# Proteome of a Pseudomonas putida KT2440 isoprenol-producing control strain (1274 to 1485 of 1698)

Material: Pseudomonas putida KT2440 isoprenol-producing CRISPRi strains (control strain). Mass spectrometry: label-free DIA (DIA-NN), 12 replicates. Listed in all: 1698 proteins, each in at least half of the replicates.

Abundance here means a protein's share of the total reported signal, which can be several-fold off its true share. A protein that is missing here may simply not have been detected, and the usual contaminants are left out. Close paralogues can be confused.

3-carboxy-cis,cis-muconate cycloisomerase (pcaB): 35 ppm, detected in 11 of 12; Type I restriction-modification system, S subunit (hsdS): 35 ppm; Carboxylesterase (estB): 35 ppm; Protein nucleotidyltransferase YdiU (ydiU): 35 ppm; Cytochrome c-type biogenesis protein CcmE (ccmE): 35 ppm; Dipeptide ABC transporter, ATP-binding protein (dppD): 35 ppm, detected in 11 of 12; Protein phosphatase CheZ (cheZ): 35 ppm, detected in 11 of 12; Exodeoxyribonuclease III (xthA): 35 ppm; RNA polymerase sigma factor RpoS (rpoS): 35 ppm; Heptosyltransferase II (waaF): 35 ppm; Response regulator NasT (nasT): 35 ppm, detected in 8 of 12; Nucleoside diphosphate kinase regulator (rnk): 35 ppm; 7-methyl-GTP pyrophosphatase (maf-2): 35 ppm, detected in 11 of 12; tRNA dimethylallyltransferase (miaA): 34 ppm.
Dihydrolipoyl dehydrogenase (lpd3): 34 ppm; Serine/threonine protein kinase (PP_0347): 34 ppm, detected in 11 of 12; Quinolinate synthase A (nadA): 34 ppm; Transcriptional regulator (PP_4528): 34 ppm, detected in 8 of 12; NADH dehydrogenase I, M subunit (nuoM): 34 ppm, detected in 11 of 12; ATPase (PP_0919): 34 ppm, detected in 11 of 12; Quorum-sensing-regulated virulence factor (PP_1633): 34 ppm; ATP-binding protein (PP_3988): 34 ppm; Ribosomal RNA large subunit methyltransferase E (rlmE): 34 ppm, detected in 6 of 12; L-threonine aldolase (PP_0321): 33 ppm; Aldehyde dehydrogenase family protein (PP_5258): 33 ppm, detected in 9 of 12; Hydrolase or acyltransferase (PP_0408): 33 ppm, detected in 11 of 12; Riboflavin biosynthesis protein RibD (ribD): 33 ppm; Phospholipid/glycerol acyltransferase domain-containing protein (PP_0756): 33 ppm.
Oxidoreductase, iron-sulfur-binding (PP_5212): 33 ppm, detected in 10 of 12; 3-oxoadipate enol-lactone hydrolase (pcaD): 32 ppm, detected in 8 of 12; Exonuclease SbcD (sbcD): 32 ppm; Uncharacterized protein (PP_0020): 32 ppm, detected in 11 of 12; 3-deoxy-D-manno-octulosonic-acid transferase (kdtA): 32 ppm; Malate dehydrogenase, putative (PP_3591): 32 ppm; Phosphate acetyltransferase (pta): 32 ppm; CHAD domain-containing protein (PP_2307): 32 ppm; Selenide, water dikinase (selD): 32 ppm; Excisionase domain protein (PP_4151): 32 ppm, detected in 10 of 12; Dihydrolipoyl dehydrogenase (lpdV): 31 ppm; Cbb3-type cytochrome c oxidase subunit (ccoP-2): 31 ppm, detected in 11 of 12; Porin, putative (PP_0883): 31 ppm; MaoC domain protein (PP_4817): 31 ppm, detected in 10 of 12.
Oxidoreductase, short chain dehydrogenase/reductase family (PP_2002): 31 ppm, detected in 9 of 12; DUF904 domain-containing protein (PP_0318): 31 ppm; Polyamine ABC transporter, periplasmic polyamine-binding protein (PP_0412): 31 ppm; Peptide ABC transporter, periplamic peptide-binding protein (PP_4147): 31 ppm; Transcriptional regulator, TetR family (PP_3527): 31 ppm, detected in 11 of 12; Histidine utilization repressor (hutC): 31 ppm, detected in 10 of 12; 5'-nucleotidase SurE (surE): 31 ppm, detected in 11 of 12; Lipoprotein, putative (PP_2306): 31 ppm; BON domain-containing protein (PP_0134): 30 ppm, detected in 10 of 12; Peptidoglycan-binding protein CsiV (PP_2147): 30 ppm, detected in 11 of 12; 7-cyano-7-deazaguanine synthase (queC): 30 ppm; Bacterial virulence domain-containing protein (PP_1201): 30 ppm, detected in 11 of 12; 23S rRNA (uracil(1939)-C(5))-methyltransferase RlmD (rlmD): 30 ppm; Transcriptional regulator, GntR family (PP_3603): 30 ppm.
Glycosyl transferase, putative (PP_4938): 30 ppm; Chemotaxis sensory transducer family protein (PP_2599): 30 ppm, detected in 10 of 12; Ribosomal RNA small subunit methyltransferase D (PP_5114): 30 ppm, detected in 7 of 12; Nucleoid-associated protein PP_0973 (PP_0973): 30 ppm; Biopolymer transport protein TolR (tolR): 30 ppm, detected in 11 of 12; Oxidoreductase, short-chain dehydrogenase/reductase family (PP_1274): 30 ppm; Ribosomal protein uS12 methylthiotransferase RimO (rimO): 30 ppm, detected in 10 of 12; Uncharacterized protein (PP_0019): 30 ppm; Pyridoxal phosphate homeostasis protein (PP_5094): 30 ppm, detected in 11 of 12; Sulfur carrier protein ThiS (PP_5105): 30 ppm, detected in 7 of 12; RNA polymerase sigma factor FliA (fliA): 30 ppm, detected in 8 of 12; Zinc finger/thioredoxin putative domain-containing protein (PP_4819): 30 ppm, detected in 9 of 12; BolA protein (bolA): 30 ppm, detected in 11 of 12; Cyclic pyranopterin monophosphate synthase (moaC): 29 ppm.
Sel1 repeat family protein (PP_4785): 29 ppm, detected in 10 of 12; DNA mismatch repair protein MutL (mutL): 29 ppm; Metal ion transporter, putative (PP_4789): 29 ppm, detected in 11 of 12; Ubiquinol oxidase subunit I, cyanide insensitive (cioA): 29 ppm, detected in 11 of 12; Quinoprotein alcohol dehydrogenase PedH (pedH): 29 ppm, detected in 9 of 12; Cytochrome c domain-containing protein (PP_4289): 29 ppm; ISPpu13, transposase Orf3 (PP_3115): 29 ppm, detected in 11 of 12; Sulfatase N-terminal domain-containing protein (PP_1838): 29 ppm, detected in 10 of 12; 2-octaprenyl-3-methyl-6-methoxy-1,4-benzoquinol hydroxylase (ubiF): 29 ppm, detected in 11 of 12; Uncharacterized protein (PP_5391): 29 ppm; Glycosyl transferase, group 2 family protein (PP_1792): 29 ppm, detected in 8 of 12; Transcriptional regulator, LacI family (PP_3415): 29 ppm, detected in 8 of 12; Alanine racemase, catabolic (dadX): 29 ppm, detected in 10 of 12; DNA translocase FtsK (ftsK): 28 ppm.
SPFH domain/Band 7 family protein (PP_4834): 28 ppm, detected in 11 of 12; 2-C-methyl-D-erythritol 2,4-cyclodiphosphate synthase (ispF): 28 ppm; Oxidoreductase, putative (PP_5273): 28 ppm; Rubredoxin reductase (rubB): 28 ppm; Lipid A biosynthesis lauroyl acyltransferase, putative (PP_0063): 28 ppm; Transcriptional regulator, LysR family (PP_2436): 28 ppm, detected in 11 of 12; Uncharacterized protein (PP_3699): 28 ppm; Dipeptide ABC transporter, periplasmic peptide-binding protein (PP_0884): 28 ppm, detected in 8 of 12; Transcriptional factor-related protein (PP_0173): 28 ppm, detected in 11 of 12; Probable malate:quinone oxidoreductase 3 (mqo3): 28 ppm; Oxidoreductase, putative (PP_3174): 27 ppm, detected in 11 of 12; Ferric siderophore transport system protein ExbB (exbB): 27 ppm, detected in 8 of 12; Oxidoreductase, FAD-binding, putative (PP_5154): 27 ppm, detected in 11 of 12; Chemotaxis protein methyltransferase Cher2 (cheR2): 27 ppm.
Cadmium translocating P-type ATPase (cadA-2): 27 ppm; CreA protein (creA): 27 ppm, detected in 11 of 12; Phosphoribosylglycinamide formyltransferase (purN): 27 ppm, detected in 10 of 12; HtrA-like protease AlgW (algW): 26 ppm, detected in 11 of 12; Uncharacterized protein (PP_1397): 26 ppm; TldD/PmbA family protein (PP_4949): 26 ppm, detected in 11 of 12; Pca regulon regulatory protein (pcaR): 26 ppm, detected in 10 of 12; Lipoprotein, putative (PP_4961): 26 ppm; Assimilatory nitrate reductase/sulfite reductase, putative (PP_1703): 26 ppm; CmaX protein (cmaX): 26 ppm; Sensory box histidine kinase/response regulator (PP_2354): 26 ppm, detected in 9 of 12; Hypoxanthine phosphoribosyltransferase, putative (PP_0747): 25 ppm, detected in 9 of 12; Ribosomal RNA large subunit methyltransferase G (rlmG): 25 ppm, detected in 11 of 12; Molybdopterin biosynthesis MoeA protein (moeA): 25 ppm, detected in 11 of 12.
Iron-sulfur cluster insertion protein ErpA (erpA): 25 ppm; Pyrroline-5-carboxylate reductase (proC-1): 25 ppm; Glutamyl-tRNA reductase (hemA): 25 ppm, detected in 10 of 12; Chaperone modulatory protein CbpM (cbpM): 25 ppm; Release factor glutamine methyltransferase (hemK): 25 ppm; Phosphate ABC transporter, periplasmic phosphate-binding protein (pstS): 25 ppm, detected in 11 of 12; Transcriptional regulator, Cro/CI family (PP_1716): 25 ppm, detected in 9 of 12; Mechanosensing system component YbdG (PP_4533): 25 ppm, detected in 9 of 12; SnoaL-like domain-containing protein (PP_0971): 25 ppm, detected in 8 of 12; Deoxyribonuclease, TatD family (PP_1967): 25 ppm, detected in 10 of 12; Lipoprotein, putative (PP_2121): 25 ppm; Type I restriction-modification system, R subunit (hsdR): 25 ppm, detected in 9 of 12; Uncharacterized protein (PP_1835): 25 ppm, detected in 9 of 12; Transcriptional regulator, TetR family (PP_1968): 24 ppm, detected in 11 of 12.
N-acetyl-anhydromuramyl-L-alanine amidase AmpD (ampD): 24 ppm, detected in 9 of 12; Serine/threonine protein kinase (PP_1738): 24 ppm, detected in 10 of 12; Glyoxalase family protein (PP_3509): 24 ppm; K(+)/H(+) antiporter NhaP2 (nhaP2): 24 ppm, detected in 7 of 12; GGDEF domain protein (PP_0165): 24 ppm, detected in 11 of 12; DNA-binding response regulator GacA (gacA): 24 ppm; DUF2780 domain-containing protein (PP_0330): 24 ppm, detected in 11 of 12; Thiol:disulfide interchange protein DsbE (dsbE): 24 ppm, detected in 11 of 12; Enoly-coenzyme A hydratase/isomerase family protein (PP_3491): 24 ppm, detected in 10 of 12; Adhesin (PP_0765): 24 ppm, detected in 9 of 12; Transcriptional regulator VanR, putative (PP_3738): 24 ppm; Alginate regulatory protein AlgP (algP): 23 ppm, detected in 7 of 12; 3'(2'),5'-bisphosphate nucleotidase (cysQ): 23 ppm; Acetyltransferase, GNAT family (PP_2583): 23 ppm, detected in 8 of 12.
D-arabinose 1-dehydrogenase (PP_4932): 23 ppm, detected in 11 of 12; 2-oxoisovalerate dehydrogenase, beta subunit (bkdA2): 23 ppm, detected in 11 of 12; Large ribosomal subunit protein bL31 (rpmE): 23 ppm, detected in 10 of 12; Methyl-accepting chemotaxis protein McpA (mcpA): 23 ppm; Epimerase/dehydratase-related protein (PP_5305): 23 ppm, detected in 10 of 12; ATPase, putative (PP_2032): 23 ppm, detected in 11 of 12; Branched-chain amino acid ABC transporter, ATP-binding protein (PP_4863): 23 ppm; High frequency lysogenization protein HflD homolog (hflD): 23 ppm, detected in 8 of 12; Amino acid ABC transporter, permease protein (PP_0281): 23 ppm, detected in 9 of 12; Formate dehydrogenase, cytochrome b556 subunit (PP_0491): 23 ppm, detected in 9 of 12; tRNA pseudouridine synthase D (truD): 23 ppm, detected in 11 of 12; Zinc metalloprotease (PP_1598): 23 ppm, detected in 11 of 12; Acyl-homoserine lactone acylase QuiP (quiP): 23 ppm, detected in 10 of 12; Major facilitator family transporter (PP_5330): 23 ppm, detected in 10 of 12.
Precorrin-8X methylmutase (cobH): 23 ppm, detected in 6 of 12; 3-dehydroquinate dehydratase 1 (aroQ1): 23 ppm, detected in 8 of 12; MutT/nudix family protein (PP_4013): 23 ppm; Transglutaminase-like superfamily domain protein (PP_2686): 23 ppm; Lipid-A-disaccharide synthase (lpxB): 22 ppm, detected in 11 of 12; 2-hydroxy-3-oxopropionate reductase (glxR): 22 ppm, detected in 11 of 12; Branched-chain amino acid ABC transporter, ATP-binding protein (PP_4864): 22 ppm, detected in 10 of 12; Glutathione peroxidase (PP_1686): 22 ppm, detected in 6 of 12; Glutathione S-transferase family protein (PP_2474): 22 ppm, detected in 11 of 12; Uncharacterized protein (PP_2461): 22 ppm, detected in 8 of 12; SCP domain-containing protein (PP_3563): 22 ppm, detected in 11 of 12; N-acetylmuramate alpha-1-phosphate uridylyltransferase (murU): 22 ppm, detected in 10 of 12; Iron ABC transporter, periplasmic iron-binding protein, putative (PP_2418): 22 ppm, detected in 10 of 12; PasA protein (PP_2140): 22 ppm.
Bifunctional ligase/repressor BirA (birA): 22 ppm; Outer-membrane lipoprotein LolB (lolB): 22 ppm, detected in 8 of 12; ATP-dependent Clp protease adapter protein ClpS (clpS): 22 ppm, detected in 9 of 12; Long-chain acyl-CoA thioester hydrolase family protein (PP_5331): 22 ppm, detected in 8 of 12; Transcriptional regulator, Cro/CI family (PP_1549): 22 ppm; DUF4136 domain-containing protein (PP_0577): 22 ppm; Glycerate dehydrogenase (hprA): 22 ppm, detected in 9 of 12; Flagellar M-ring protein (fliF): 21 ppm, detected in 8 of 12; ABC transporter, ATP-binding protein, putative (PP_1078): 21 ppm; Response regulator (PP_0215): 21 ppm, detected in 11 of 12; Type IV pili sensor histidine kinase/response regulator, PilL/ChpA fusion protein (PP_4988): 21 ppm, detected in 11 of 12; DUF6602 domain-containing protein (PP_3707): 21 ppm, detected in 11 of 12; PepSY domain-containing protein (PP_2345): 21 ppm; L-alpha-hydroxyglutaric acid gamma-lactonase (PP_2021): 21 ppm, detected in 11 of 12.
Glutamine synthetase, putative (PP_3148): 21 ppm, detected in 10 of 12; Co-chaperone protein HscB homolog (hscB): 21 ppm; Copper chaperone PCu(A)C (PP_4836): 20 ppm; Multidrug efflux MFS membrane fusion protein (emrA): 20 ppm, detected in 11 of 12; Membrane protein, putative (PP_1202): 20 ppm; Laccase domain protein (PP_0624): 20 ppm, detected in 9 of 12; Acetylpolyamine aminohydrolase (PP_5340): 20 ppm, detected in 8 of 12; Xanthine/uracil permease family protein (PP_4643): 20 ppm, detected in 9 of 12; tRNA 2-selenouridine synthase (selU): 20 ppm, detected in 9 of 12; Cell division protein FtsX (ftsX): 20 ppm; Urease subunit gamma (ureA): 20 ppm, detected in 8 of 12; DNA-binding response regulator AgmR (agmR): 20 ppm, detected in 9 of 12; Porin, putative (PP_1419): 20 ppm, detected in 11 of 12; Cytosine transporter (codB): 20 ppm.
Uncharacterized protein (PP_1523): 20 ppm, detected in 11 of 12; tRNA threonylcarbamoyladenosine biosynthesis protein TsaB (PP_1507): 20 ppm, detected in 11 of 12; HTH-type transcriptional repressor NicR (nicR): 19 ppm; Universal stress protein family (PP_3288): 19 ppm, detected in 7 of 12; Glutamate synthase, large subunit, putative (PP_1060): 19 ppm, detected in 10 of 12; DNA repair protein radA (radA): 19 ppm, detected in 11 of 12; Response regulator (PP_2942): 19 ppm, detected in 9 of 12; Phosphonoacetaldehyde hydrolase (phnX): 19 ppm, detected in 11 of 12; Mce/MlaD domain-containing protein (PP_0140): 19 ppm, detected in 8 of 12; Lipoprotein, putative (PP_1498): 19 ppm, detected in 8 of 12; DUF4917 domain-containing protein (PP_1406): 19 ppm, detected in 11 of 12; tRNA-dihydrouridine(20/20a) synthase (dusA): 19 ppm, detected in 9 of 12; Uncharacterized protein (PP_3441): 18 ppm, detected in 11 of 12; Glycerol-3-phosphate regulon repressor (glpR): 18 ppm, detected in 9 of 12.
3-hydroxyacyl-CoA dehydrogenase FadB2x (fadB2x): 18 ppm; 3-hydroxyisobutyrate dehydrogenase family protein (PP_1143): 18 ppm, detected in 10 of 12.